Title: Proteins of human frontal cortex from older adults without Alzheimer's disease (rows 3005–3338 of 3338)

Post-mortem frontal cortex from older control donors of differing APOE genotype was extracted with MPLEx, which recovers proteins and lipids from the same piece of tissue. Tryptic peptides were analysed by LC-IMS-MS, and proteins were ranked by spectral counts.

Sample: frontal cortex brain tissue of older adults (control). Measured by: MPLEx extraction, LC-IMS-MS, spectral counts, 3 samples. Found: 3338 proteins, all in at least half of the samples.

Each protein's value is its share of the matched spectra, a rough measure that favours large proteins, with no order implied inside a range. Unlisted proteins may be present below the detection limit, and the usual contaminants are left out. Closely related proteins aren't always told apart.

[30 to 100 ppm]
- ACTA2
- ADGRG1
- ADISSP
- APBA2
- APLP2
- ARFIP1
- ARHGAP39
- ARHGEF6
- ATL3
- BID
- BTBD8
- C1orf198
- CACNA1B
- CACNG8
- CAMLG
- CAPS
- CBR3
- CBS
- CCDC22
- CCDC92
- CCM2
- CHID1
- CLPTM1L
- CP062_HUMAN UPF0505 protein C16orf62
- CPEB4
- CPT1C
- CUTC
- DCUN1D1
- DNAJC7
- DRG2
- EFR3A
- EIF3K
- FAM136A
- FBXO44
- GABARAPL1
- GCYA3_HUMAN Guanylate cyclase soluble subunit alpha-3
- GFUS
- GGT5
- GHITM
- GLB1
- GSPT1
- GYG1
- HMGA1
- HRG
- IKBKB
- KALRN
- KCNA1
- LMTK3
- LPGAT1
- LSM3
- MAP1LC3B/MAP1LC3B2
- Mgu
- MMAA
- MRPL47
- MRPL49
- MYL9
- MYO1B
- NCK2
- NDUFB11
- NUDCD2
- NUP205
- OTUD6B
- PAK5
- PCP4
- PIANP
- PPP2CB
- PSD2
- RAB33B
- RAB39B
- RAB6A
- RAC3
- RBM4
- RMND5A
- RPL13
- RPL30
- RPS25
- RPS27L/RPS27
- S100A10
- SAE1
- SDSL
- SERPINB8
- SH3KBP1
- SH3PXD2A
- SHPK
- SLC24A2
- SLITRK1
- SNRPGP15/SNRPG
- SSR4
- SVIP
- TACC1/TACC2
- TCEAL3
- TERF2IP
- THEM6
- TIMM10B
- TOMM20
- TP53BP1
- TPBG
- TTPAL
- TWF1
- UBTF
- URI1
- UTRO_HUMAN Utrophin
- VAMP3
- VIPAS39
- VWF

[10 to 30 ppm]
- ABHD6
- ACSL1
- ACSL4
- ADCY9
- ADO
- ALDH1L2
- ALPL
- ALS2
- ANGEL2
- AOC3
- APC
- API5
- ARFGAP2
- ARL1
- ARPP21
- ATG2B
- ATG9A
- ATP13A1
- B3GLCT
- BLTP3B
- C11orf54
- C1QB
- C1QC
- C2orf69
- C6orf136
- CAD
- CARS2
- CCDC124
- CCDC127
- CD14
- CD44
- CDC42EP1
- CFAP54
- CLEC2L
- CLINT1
- CLVS2
- CNPY3
- CNST
- COBL
- COMTD1
- COQ7
- COX20
- CPQ
- CRTC1
- CSRP2
- CSTF2
- CTIF
- CTSH
- DAAM2
- DAB2IP
- DAGLA
- DCN
- DEFA1/DEFA3
- DFFA
- DOCK7
- DRAP1
- EDC3
- EDF1
- EFL1
- EIF1AX
- EIF4E
- ELAVL3
- ELAVL4
- ELP1
- ENTPD2
- ERC1
- FAM177A1
- FAM3C
- FIBP
- FMR1
- FNTA
- FUNDC2
- FXN
- G3BP1
- GABARAP/GABARAPL1
- GABRB2
- GAPDHS
- GCA
- GGACT
- GLS2
- GPM6B
- GRINA
- HEATR5B
- HSD17B11
- HSP90AB4P
- HSPBP1
- HTRA1
- IFT27
- IGHV3-7/IGHV3-13/IGHV3-48
- IGKV3-20
- IGLON5
- ILK
- IPCEF1
- ISCU
- ITIH4
- ITPR2
- ITSN2
- JAM2
- KAZN
- L2HGDH
- LIMS1/LIMS2
- LRPAP1
- LRRFIP2
- LSM6
- LYSMD2
- MANF
- MARCHF5
- MCAT
- MCRIP1
- MINDY1
- MPDU1
- MRPS27
- MRPS6
- MRRP1_HUMAN Mitochondrial ribonuclease P protein 1
- MT-CO3
- MTDH
- MTMR7
- MYO6
- NAPRT
- NHEJ1
- NHERF2
- NINJ2
- NLGN4X
- NOMO1/NOMO2/NOMO3
- NRAS
- NTPCR
- NUCB2
- NUP153
- OSBPL6
- PCBP3
- PDE1C
- PDE6B
- PDLIM3
- PDLIM5
- PGAM2
- PIGS
- PIP5K1A
- PMVK
- POFUT1
- POLR2A
- POLR2C
- PPIL3
- PPIP5K1
- PPM1G
- PPP1R1A
- PPP2R2D
- PSMD9
- PTPN4
- PXN
- RAB8B
- RAB9A/RAB9B
- RABGAP1
- RALB
- RAP2C
- RBP1
- RCD1_HUMAN Cell differentiation protein RCD1 homolog
- RETREG2
- RHOC
- RNF214
- RNF7
- RPL14
- RPL23
- RPL27A
- RPL32
- RPRD1A
- RPS11
- RRAS2
- SACS
- SAFB
- SANBR
- SART3
- SCN1A
- SEC61A2
- SERPINB1
- SEZ6L
- SF3B3
- SF3B5
- SHMT1
- SHOC2
- SIPA1L1
- SLC20A2
- SLC38A1
- SLC41A3
- SLC4A8
- SMARCC2
- SNRPB/SNRPN
- SNRPC
- SNX24
- SORCS2
- SOX4
- SPON1
- SPTA1
- STAMBP
- STRBP
- SYNE2
- SYT5
- TBC1D5
- TBCEL
- TBRG4_HUMAN Protein TBRG4
- THNSL1
- THOC3
- TM9SF2
- TMED9
- TOR1AIP1
- TPD52L1
- TPRKB
- TRAPPC13
- TRIM25
- TRIM32
- TSC22D4
- TTC38
- TTC9B
- TUBA3C
- TUBB8B
- TUSC2
- U2AF1
- UBQLN4
- UBR1
- UBXN4
- UQCC2
- USP10
- USP4
- VASP
- VKORC1L1
- VPS37A
- WDFY1
- WDR41
- ZFAND2B
- ZFYVE1